== Proteome of human oral squamous cell carcinoma FFPE tissue across histological grades [1-246 of 2955] ==

Sections of formalin-fixed, paraffin-embedded oral squamous cell carcinoma were taken from tumours graded histologically as well, moderately or poorly differentiated. The sections were deparaffinized, and their proteins were extracted under pressure cycling and digested with trypsin. The peptides were labelled with tandem mass tags and measured by Orbitrap mass spectrometry. This page treats all grades together as one material.

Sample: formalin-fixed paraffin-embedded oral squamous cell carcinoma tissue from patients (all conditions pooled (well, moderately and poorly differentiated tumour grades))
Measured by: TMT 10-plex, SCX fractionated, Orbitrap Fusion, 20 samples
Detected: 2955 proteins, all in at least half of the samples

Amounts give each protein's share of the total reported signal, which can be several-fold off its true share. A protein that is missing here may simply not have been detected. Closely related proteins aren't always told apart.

15431310 NP_000517.2#KRT14#3861#keratin, type I cytoskeletal 14  5.5%
119703753 NP_005546.2#KRT6B#3854#keratin, type II cytoskeletal 6B  3.9%
316659409 NP_001186883.1#ACTG1#71#actin, cytoplasmic 2  3.6%
4504347 NP_000549.1#HBA1#3039#hemoglobin subunit alpha  3.4%
gi NP_000468.1#ALB#213#serum albumin preproprotein  2.6%
10800140 NP_066406.1#HIST1H2BB#3018#histone H2B type 1-B  2.5%
4504317 NP_003537.1#HIST1H4L#8368#histone H4  2.5%
4504349 NP_000509.1#HBB#3043#hemoglobin subunit beta  2.2%
62414289 NP_003371.2#VIM#7431#vimentin  1.3%
24430192 NP_005548.2#KRT16#3868#keratin, type I cytoskeletal 16  1.2%
119395754 NP_000415.2#KRT5#3852#keratin, type II cytoskeletal 5  1.2%
530389151 XP_005251037.1#PLEC#5339#PREDICTED: plectin isoform X5  0.96%
183076548 NP_001116847.1#HIST2H3D#653604#histone H3.2  0.87%
530397279 XP_005274297.1#AHNAK#79026#PREDICTED: neuroblast differentiation-associated protein AHNAK isoform X1  0.85%
5031839 NP_005545.1#KRT6A#3853#keratin, type II cytoskeletal 6C  0.78%
4557701 NP_000413.1#KRT17#3872#keratin, type I cytoskeletal 17  0.73%
1034629002 XP_016884294.1#MYH9#4627#PREDICTED: myosin-9 isoform X1  0.7%
160420317 NP_001104026.1#FLNA#2316#filamin-A isoform 2  0.69%
4503471 NP_001393.1#EEF1A1#1915#elongation factor 1-alpha 1  0.58%
4501881 NP_001091.1#ACTA1#58#actin, alpha skeletal muscle  0.58%
4506773 NP_002956.1#S100A9#6280#protein S100-A9  0.57%
4503689 NP_000499.1#FGA#2243#fibrinogen alpha chain isoform alpha-E preproprotein  0.57%
153792663 NP_060004.3#MYH2#4620#myosin-2  0.56%
55743098 NP_004360.2#COL6A3#1293#collagen alpha-3(VI) chain isoform 1 precursor  0.56%
576583524 NP_001276675.1#GAPDH#2597#glyceraldehyde-3-phosphate dehydrogenase isoform 1  0.55%
119395750 NP_006112.3#KRT1#3848#keratin, type II cytoskeletal 1  0.53%
50845388 NP_001002858.1#ANXA2#302#annexin A2 isoform 1  0.52%
984290546 NP_001306130.1#S100A8#6279#protein S100-A8 isoform d  0.49%
4885377 NP_005311.1#HIST1H1D#3007#histone H1.3  0.48%
642945631 NP_001254479.2#TTN#7273#titin isoform IC  0.47%
5454052 NP_006133.1#SFN#2810#14-3-3 protein sigma  0.44%
16507237 NP_005338.1#HSPA5#3309#78 kDa glucose-regulated protein precursor  0.44%
4503571 NP_001419.1#ENO1#2023#alpha-enolase isoform 1  0.43%
4557305 NP_000025.1#ALDOA#226#fructose-bisphosphate aldolase A isoform 1  0.42%
12025678 NP_004915.2#ACTN4#81#alpha-actinin-4 isoform 1  0.39%
27436946 NP_733821.1#LMNA#4000#lamin isoform A  0.39%
1034609204 XP_016882687.1#UBA52#7311#PREDICTED: ubiquitin-60S ribosomal protein L40 isoform X1  0.39%
58530840 NP_004406.2#DSP#1832#desmoplakin isoform I  0.39%
44955885 NP_976311.1#MB#4151#myoglobin  0.38%
115496169 NP_000248.2#MYH7#4625#myosin-7  0.36%
15617199 NP_254280.1#HIST3H2A#92815#histone H2A type 3  0.35%
530412176 XP_005257400.1#KRT10#3858#PREDICTED: keratin, type I cytoskeletal 10 isoform X1  0.34%
16933542 NP_002017.1#FN1#2335#fibronectin isoform 3 preproprotein  0.33%
153792590 NP_001017963.2#HSP90AA1#3320#heat shock protein HSP 90-alpha isoform 1  0.32%
131412225 NP_705694.2#KRT13#3860#keratin, type I cytoskeletal 13 isoform a  0.32%
4504517 NP_001531.1#HSPB1#3315#heat shock protein beta-1  0.31%
4826898 NP_005013.1#PFN1#5216#profilin-1  0.31%
332164775 NP_001193725.1#PKM#5315#pyruvate kinase PKM isoform c  0.31%
116805322 NP_001449.3#FLNC#2318#filamin-C isoform a  0.31%
767970091 XP_011541100.1#HSPA8#3312#PREDICTED: heat shock cognate 71 kDa protein isoform X1  0.29%
768037765 XP_011529261.1#MSN#4478#PREDICTED: moesin isoform X1  0.27%
50345984 NP_001001937.1#ATP5A1#498#ATP synthase subunit alpha, mitochondrial isoform a precursor  0.27%
1034661454 XP_016869300.1#YWHAZ#7534#PREDICTED: 14-3-3 protein zeta/delta isoform X1  0.26%
733605926 NP_001290043.1#TUBA1C#84790#tubulin alpha-1C chain isoform a  0.26%
260099723 NP_001158886.1#LDHA#3939#L-lactate dehydrogenase A chain isoform 3  0.26%
4505763 NP_000282.1#PGK1#5230#phosphoglycerate kinase 1  0.25%
530406386 XP_005254694.1#TPM1#7168#PREDICTED: tropomyosin alpha-1 chain isoform X19  0.25%
109948279 NP_001035972.1#LGALS7B#653499#galectin-7  0.25%
4507677 NP_003290.1#HSP90B1#7184#endoplasmin precursor  0.25%
20070125 NP_000909.2#P4HB#5034#protein disulfide-isomerase precursor  0.24%
768020214 XP_011527753.1#COL6A2#1292#PREDICTED: collagen alpha-2(VI) chain isoform X1  0.24%
1034635240 XP_016862579.1#TF#7018#PREDICTED: serotransferrin isoform X1  0.24%
4506679 NP_001005.1#RPS10#6204#40S ribosomal protein S10  0.24%
1034665107 XP_016870167.1#TNC#3371#PREDICTED: tenascin isoform X1  0.24%
70906439 NP_068656.2#FGG#2266#fibrinogen gamma chain isoform gamma-B precursor  0.23%
530384720 XP_005249786.1#HNRNPA2B1#3181#PREDICTED: heterogeneous nuclear ribonucleoproteins A2/B1 isoform X1  0.23%
1034560904 XP_016857522.1#S100A6#6277#PREDICTED: protein S100-A6 isoform X1  0.23%
4503483 NP_001952.1#EEF2#1938#elongation factor 2  0.22%
4501893 NP_001094.1#ACTN2#88#alpha-actinin-2 isoform 1  0.21%
66392203 NP_001018146.1#NME1-NME2#654364#NME1-NME2 protein  0.21%
55749932 NP_001918.3#DES#1674#desmin  0.21%
157649073 NP_001099000.1#CAP1#10487#adenylyl cyclase-associated protein 1  0.21%
sp NP_859047.1#PRDX1#5052#peroxiredoxin-1  0.2%
223029410 NP_006280.3#TLN1#7094#talin-1  0.2%
966751411 NP_001304946.1#APOA1#335#apolipoprotein A-I isoform 1 preproprotein  0.2%
70906435 NP_005132.2#FGB#2244#fibrinogen beta chain isoform 1 preproprotein  0.2%
115298678 NP_000055.2#C3#718#complement C3 preproprotein  0.2%
331999954 NP_002263.3#KRT4#3851#keratin, type II cytoskeletal 4  0.19%
767924143 XP_011532356.1#TKT#7086#PREDICTED: transketolase isoform X1  0.19%
87196339 NP_001839.2#COL6A1#1291#collagen alpha-1(VI) chain precursor  0.19%
4507115 NP_003079.1#FSCN1#6624#fascin  0.19%
645912968 NP_001280141.1#TUBB#203068#tubulin beta chain isoform a  0.19%
14141152 NP_005959.2#HNRNPM#4670#heterogeneous nuclear ribonucleoprotein M isoform a  0.19%
5031635 NP_005498.1#CFL1#1072#cofilin-1  0.18%
21361657 NP_005304.3#PDIA3#2923#protein disulfide-isomerase A3 precursor  0.18%
189163542 NP_001121179.1#SERPINA1#5265#alpha-1-antitrypsin precursor  0.18%
4503481 NP_001395.1#EEF1G#1937#elongation factor 1-gamma  0.18%
530391069 XP_005252022.1#HNRNPK#3190#PREDICTED: heterogeneous nuclear ribonucleoprotein K isoform X3  0.18%
530406197 XP_005254606.1#B2M#567#PREDICTED: beta-2-microglobulin isoform X1  0.17%
378548190 NP_001243731.1#RPS3#6188#40S ribosomal protein S3 isoform 1  0.17%
33350932 NP_001367.2#DYNC1H1#1778#cytoplasmic dynein 1 heavy chain 1  0.17%
4503117 NP_000091.1#CSTB#1476#cystatin-B  0.17%
110349772 NP_000079.2#COL1A1#1277#collagen alpha-1(I) chain preproprotein  0.17%
4504245 NP_003503.1#HIST1H2AC#8334#histone H2A type 1-C  0.17%
20149594 NP_031381.2#HSP90AB1#3326#heat shock protein HSP 90-beta isoform a  0.17%
4758304 NP_004902.1#PDIA4#9601#protein disulfide-isomerase A4 precursor  0.16%
7669550 NP_054706.1#VCL#7414#vinculin isoform meta-VCL  0.16%
4506725 NP_000998.1#RPS4X#6191#40S ribosomal protein S4, X isoform X isoform  0.16%
6912634 NP_036555.1#RPL13A#23521#60S ribosomal protein L13a isoform 1  0.16%
16117791 NP_000987.2#RPL35A#6165#60S ribosomal protein L35a  0.16%
32454741 NP_001226.2#SERPINH1#871#serpin H1 precursor  0.15%
13654237 NP_008835.5#PRKDC#5591#DNA-dependent protein kinase catalytic subunit isoform 1  0.15%
256222411 NP_001157789.1#FLNB#2317#filamin-B isoform 1  0.15%
17105394 NP_000975.2#RPL23A#6147#60S ribosomal protein L23a  0.15%
4557581 NP_001435.1#FABP5#2171#fatty acid-binding protein, epidermal  0.15%
4885381 NP_005313.1#HIST1H1B#3009#histone H1.5  0.15%
6005942 NP_009057.1#VCP#7415#transitional endoplasmic reticulum ATPase  0.14%
4506723 NP_000997.1#RPS3A#6189#40S ribosomal protein S3a isoform 1  0.14%
167466173 NP_005337.2#HSPA1B#3304#heat shock 70 kDa protein 1B  0.14%
4504165 NP_000168.1#GSN#2934#gelsolin isoform a precursor  0.14%
1034581040 XP_016875270.1#RPL6#6128#PREDICTED: 60S ribosomal protein L6 isoform X1  0.14%
228480205 NP_001153171.1#FHL1#2273#four and a half LIM domains protein 1 isoform 5  0.14%
384229049 NP_001244917.1#TYMP#1890#thymidine phosphorylase isoform 1 precursor  0.13%
530411491 XP_005257069.1#CLTC#1213#PREDICTED: clathrin heavy chain 1 isoform X1  0.13%
19920317 NP_006816.2#CKAP4#10970#cytoskeleton-associated protein 4  0.13%
767969603 XP_011540910.1#CRYAB#1410#PREDICTED: alpha-crystallin B chain isoform X1  0.13%
55956899 NP_000217.2#KRT9#3857#keratin, type I cytoskeletal 9  0.13%
4506787 NP_003861.1#IQGAP1#8826#ras GTPase-activating-like protein IQGAP1  0.13%
4507467 NP_000349.1#TGFBI#7045#transforming growth factor-beta-induced protein ig-h3 precursor  0.13%
4504259 NP_003510.1#HIST1H2BL#8340#histone H2B type 1-L  0.12%
469608410 NP_001264153.1#TAGLN2#8407#transgelin-2 isoform a  0.12%
10835063 NP_002511.1#NPM1#4869#nucleophosmin isoform 1  0.12%
530370437 XP_005246654.1#NEB#4703#PREDICTED: nebulin isoform X9  0.12%
55956788 NP_005372.2#NCL#4691#nucleolin  0.12%
1034580992 XP_016875261.1#RAN#5901#PREDICTED: GTP-binding nuclear protein Ran isoform X1  0.12%
71773329 NP_001146.2#ANXA6#309#annexin A6 isoform 1  0.12%
937827788 NP_001302466.1#LDHB#3945#L-lactate dehydrogenase B chain isoform LDHBx  0.12%
1012282552 NP_001308631.1#RPS9#6203#40S ribosomal protein S9 isoform a  0.11%
4506681 NP_001006.1#RPS11#6205#40S ribosomal protein S11  0.11%
578822814 XP_006719119.1#A2M#2#PREDICTED: alpha-2-macroglobulin isoform X1  0.11%
156071459 NP_001143.2#SLC25A5#292#ADP/ATP translocase 2  0.11%
1034558041 XP_016856610.1#HSPG2#3339#PREDICTED: basement membrane-specific heparan sulfate proteoglycan core protein isoform X3  0.11%
1034665059 XP_016870146.1#ANXA1#301#PREDICTED: annexin A1 isoform X1  0.11%
44890059 NP_005538.2#IVL#3713#involucrin  0.11%
32189394 NP_001677.2#ATP5B#506#ATP synthase subunit beta, mitochondrial precursor  0.11%
767988216 XP_011544016.1#CORO1A#11151#PREDICTED: coronin-1A isoform X2  0.11%
926459555 NP_001300821.1#HMGB1#3146#high mobility group protein B1  0.1%
4506691 NP_001011.1#RPS16#6217#40S ribosomal protein S16 isoform 1  0.1%
88900491 NP_938149.2#GANAB#23193#neutral alpha-glucosidase AB isoform 3 precursor  0.1%
221316749 NP_001861.2#CPA3#1359#mast cell carboxypeptidase A preproprotein  0.1%
4506685 NP_001008.1#RPS13#6207#40S ribosomal protein S13  0.1%
767941884 XP_011533736.1#COL12A1#1303#PREDICTED: collagen alpha-1(XII) chain isoform X1  0.1%
226529917 NP_001152759.1#TPI1#7167#triosephosphate isomerase isoform 2  0.1%
1034599574 XP_016880078.1#JUP#3728#PREDICTED: junction plakoglobin isoform X1  0.1%
74136883 NP_114032.2#HNRNPU#3192#heterogeneous nuclear ribonucleoprotein U isoform a  0.1%
15055539 NP_002943.2#RPS2#6187#40S ribosomal protein S2  0.1%
5803225 NP_006752.1#YWHAE#7531#14-3-3 protein epsilon  0.1%
24638454 NP_733765.1#ATP2A2#488#sarcoplasmic/endoplasmic reticulum calcium ATPase 2 isoform b  0.1%
1034588383 XP_016877212.1#ACTN1#87#PREDICTED: alpha-actinin-1 isoform X4  0.1%
14043070 NP_112420.1#HNRNPA1#3178#heterogeneous nuclear ribonucleoprotein A1 isoform b  0.099%
20127408 NP_000173.2#HADHA#3030#trifunctional enzyme subunit alpha, mitochondrial precursor  0.098%
544063423 NP_001269581.1#STIP1#10963#stress-induced-phosphoprotein 1 isoform a  0.098%
31543380 NP_009193.2#PARK7#11315#protein deglycase DJ-1  0.097%
1016841120 NP_001309294.1#HK1#3098#hexokinase-1 isoform a  0.097%
767980426 XP_011535012.1#HNRNPC#3183#PREDICTED: heterogeneous nuclear ribonucleoproteins C1/C2 isoform X1  0.096%
19913412 NP_005106.2#MVP#9961#major vault protein isoform 1  0.096%
578817797 XP_006717308.1#SPTAN1#6709#PREDICTED: spectrin alpha chain, non-erythrocytic 1 isoform X1  0.096%
31542947 NP_002147.2#HSPD1#3329#60 kDa heat shock protein, mitochondrial  0.093%
5803187 NP_006746.1#TALDO1#6888#transaldolase  0.092%
5031599 NP_005722.1#ARPC2#10109#actin-related protein 2/3 complex subunit 2  0.092%
5174661 NP_005969.1#S100A2#6273#protein S100-A2  0.091%
17986273 NP_524144.1#MYL1#4632#myosin light chain 1/3, skeletal muscle isoform isoform 1f  0.09%
4506701 NP_001016.1#RPS23#6228#40S ribosomal protein S23  0.09%
112382250 NP_003119.2#SPTBN1#6711#spectrin beta chain, non-erythrocytic 1 isoform 1  0.089%
63162572 NP_005989.3#CCT3#7203#T-complex protein 1 subunit gamma isoform a  0.089%
21361181 NP_000692.2#ATP1A1#476#sodium/potassium-transporting ATPase subunit alpha-1 isoform a  0.089%
48762934 NP_000080.2#COL1A2#1278#collagen alpha-2(I) chain precursor  0.088%
5453710 NP_006139.1#LASP1#3927#LIM and SH3 domain protein 1 isoform a  0.088%
224028244 NP_001138880.1#NONO#4841#non-POU domain-containing octamer-binding protein isoform 1  0.088%
4506649 NP_000958.1#RPL3#6122#60S ribosomal protein L3 isoform a  0.088%
4885379 NP_005312.1#HIST1H1E#3008#histone H1.4  0.087%
4758950 NP_000933.1#PPIB#5479#peptidyl-prolyl cis-trans isomerase B precursor  0.086%
110611218 NP_001036041.1#RRBP1#6238#ribosome-binding protein 1  0.086%
50593010 NP_000281.2#PGAM2#5224#phosphoglycerate mutase 2  0.085%
71037379 NP_002854.3#PYGL#5836#glycogen phosphorylase, liver form isoform 1  0.085%
41393561 NP_056991.2#LAP3#51056#cytosol aminopeptidase  0.085%
32189392 NP_005800.3#PRDX2#7001#peroxiredoxin-2  0.085%
14591909 NP_000960.2#RPL5#6125#60S ribosomal protein L5  0.084%
67782307 NP_001019636.1#SOD2#6648#superoxide dismutase  0.084%
1034560973 XP_016857542.1#SFPQ#6421#PREDICTED: splicing factor, proline- and glutamine-rich isoform X1  0.084%
4502107 NP_001145.1#ANXA5#308#annexin A5  0.083%
4502981 NP_001852.1#COX4I1#1327#cytochrome c oxidase subunit 4 isoform 1, mitochondrial isoform 1 precursor  0.083%
34740329 NP_919223.1#HNRNPA3#220988#heterogeneous nuclear ribonucleoprotein A3  0.082%
4503509 NP_003741.1#EIF3A#8661#eukaryotic translation initiation factor 3 subunit A  0.082%
148229144 NP_001091058.1#SPRR3#6707#small proline-rich protein 3  0.082%
281485550 NP_000129.3#FBN1#2200#fibrillin-1 preproprotein  0.082%
4506675 NP_002941.1#RPN1#6184#dolichyl-diphosphooligosaccharide--protein glycosyltransferase subunit 1 precursor  0.08%
1034675091 XP_016885266.1#UBA1#7317#PREDICTED: ubiquitin-like modifier-activating enzyme 1 isoform X1  0.078%
4502643 NP_001753.1#CCT6A#908#T-complex protein 1 subunit zeta isoform a  0.078%
388240801 NP_116126.3#LMNB2#84823#lamin-B2  0.077%
24307939 NP_036205.1#CCT5#22948#T-complex protein 1 subunit epsilon isoform a  0.077%
4758032 NP_004757.1#COPB2#9276#coatomer subunit beta'  0.077%
4503529 NP_001407.1#EIF4A1#1973#eukaryotic initiation factor 4A-I isoform 1  0.076%
48762932 NP_006576.2#CCT8#10694#T-complex protein 1 subunit theta isoform 1  0.076%
212549553 NP_060090.2#ILF3#3609#interleukin enhancer-binding factor 3 isoform d  0.076%
1034677734 XP_016885778.1#C4A#720#PREDICTED: complement C4-A isoform X1  0.075%
767938662 XP_011532966.1#CANX#821#PREDICTED: calnexin isoform X2  0.075%
4826657 NP_004333.1#CALD1#800#caldesmon isoform 2  0.075%
4757900 NP_004334.1#CALR#811#calreticulin precursor  0.074%
5902076 NP_008855.1#SRSF1#6426#serine/arginine-rich splicing factor 1 isoform 1  0.074%
16579885 NP_000959.2#RPL4#6124#60S ribosomal protein L4  0.074%
557786179 NP_001273594.1#POSTN#10631#periostin isoform 5 precursor  0.074%
161702986 NP_001104547.1#EZR#7430#ezrin  0.073%
9257257 NP_059830.1#WDR1#9948#WD repeat-containing protein 1 isoform 1  0.073%
5453543 NP_001344.2#AKR1C1#1645#aldo-keto reductase family 1 member C1  0.073%
40068518 NP_002622.2#PGD#5226#6-phosphogluconate dehydrogenase, decarboxylating isoform 1  0.073%
4506633 NP_000984.1#RPL31#6160#60S ribosomal protein L31 isoform 1  0.072%
4506663 NP_000964.1#RPL8#6132#60S ribosomal protein L8  0.072%
77404397 NP_055205.2#SND1#27044#staphylococcal nuclease domain-containing protein 1  0.072%
17402909 NP_036233.2#TRIM29#23650#tripartite motif-containing protein 29  0.072%
21735621 NP_005909.2#MDH2#4191#malate dehydrogenase, mitochondrial isoform 1 precursor  0.071%
4506661 NP_000963.1#RPL7A#6130#60S ribosomal protein L7a  0.07%
578806081 XP_006713210.1#MAP4#4134#PREDICTED: microtubule-associated protein 4 isoform X5  0.069%
21626466 NP_061322.2#MATR3#9782#matrin-3 isoform a  0.069%
7549809 NP_005023.2#PLS3#5358#plastin-3 isoform 1  0.068%
4503841 NP_001460.1#XRCC6#2547#X-ray repair cross-complementing protein 6 isoform 1  0.068%
4504981 NP_002296.1#LGALS1#3956#galectin-1  0.068%
16933546 NP_444505.1#RPLP0#6175#60S acidic ribosomal protein P0  0.067%
4501867 NP_001089.1#ACO2#50#aconitate hydratase, mitochondrial precursor  0.067%
20357552 NP_005222.2#CTTN#2017#src substrate cortactin isoform a  0.067%
38327625 NP_004068.2#CS#1431#citrate synthase, mitochondrial precursor  0.066%
100913206 NP_001348.2#DHX9#1660#ATP-dependent RNA helicase A  0.066%
30581141 NP_788955.1#PSME1#5720#proteasome activator complex subunit 1 isoform 2  0.066%
4506741 NP_001002.1#RPS7#6201#40S ribosomal protein S7  0.065%
194688135 NP_001124161.1#HMGB2#3148#high mobility group protein B2  0.065%
114155140 NP_689476.2#TPM3#7170#tropomyosin alpha-3 chain isoform Tpm3.12st  0.065%
4826762 NP_005134.1#HP#3240#haptoglobin isoform 1 preproprotein  0.065%
4826774 NP_005092.1#ISG15#9636#ubiquitin-like protein ISG15 precursor  0.065%
530410063 XP_005256578.1#ENO3#2027#PREDICTED: beta-enolase isoform X1  0.065%
24234688 NP_004125.3#HSPA9#3313#stress-70 protein, mitochondrial precursor  0.064%
1009287518 NP_001308350.1#ARHGDIB#397#rho GDP-dissociation inhibitor 2  0.064%
73486658 NP_002071.2#GOT2#2806#aspartate aminotransferase, mitochondrial isoform 1 precursor  0.064%
48255907 NP_001001522.1#TAGLN#6876#transgelin  0.063%
219555707 NP_001137232.1#EIF5A#1984#eukaryotic translation initiation factor 5A-1 isoform A  0.063%
38016914 NP_056289.2#SAMHD1#25939#deoxynucleoside triphosphate triphosphohydrolase SAMHD1  0.062%
768008086 XP_011525056.1#GPI#2821#PREDICTED: glucose-6-phosphate isomerase isoform X1  0.062%
578804201 XP_005247059.2#HDLBP#3069#PREDICTED: vigilin isoform X1  0.062%
1025812257 NP_001311388.1#MYLPF#29895#myosin regulatory light chain 2, skeletal muscle isoform  0.062%
4506597 NP_000967.1#RPL12#6136#60S ribosomal protein L12  0.06%
5032059 NP_005612.1#S100A12#6283#protein S100-A12  0.06%
767963611 XP_011538398.1#ANXA8#653145#PREDICTED: annexin A8 isoform X1  0.06%
14110414 NP_002129.2#HNRNPD#3184#heterogeneous nuclear ribonucleoprotein D0 isoform c  0.06%
9845516 NP_062427.1#S100A4#6275#protein S100-A4  0.06%
15431295 NP_150254.1#RPL13#6137#60S ribosomal protein L13 isoform 1  0.06%
4505047 NP_002336.1#LUM#4060#lumican precursor  0.06%
17986258 NP_066299.2#MYL6#4637#myosin light polypeptide 6 isoform 1  0.06%

Stratified squamous epithelium is marked by its keratins (KRT14, KRT5, KRT6A/B, KRT16 and KRT17), which lead the list, and the calcium-binding alarmins S100-A8 and S100-A9 also rank highly. Hemoglobin, serum albumin and fibrinogen come from blood held in the tissue. Skeletal muscle proteins such as skeletal actin, myosin-2, myosin-7, myoglobin and titin most likely reflect muscle, for example tongue musculature, included in the resected sections.